Rattus norvegicus Oxld1 (Oxidoreductase-like domain containing 1)

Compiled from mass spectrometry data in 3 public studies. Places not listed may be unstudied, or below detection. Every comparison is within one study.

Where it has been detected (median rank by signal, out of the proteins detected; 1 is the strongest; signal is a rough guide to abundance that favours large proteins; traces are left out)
- right ventricle	#3100 of 5300 (1 study)
- left ventricle	#3100 of 5400 (1 study)
- heart	#3500 of 6500 (2 studies, 2900 to 4200)
- left atrium	#3800 of 5600 (1 study)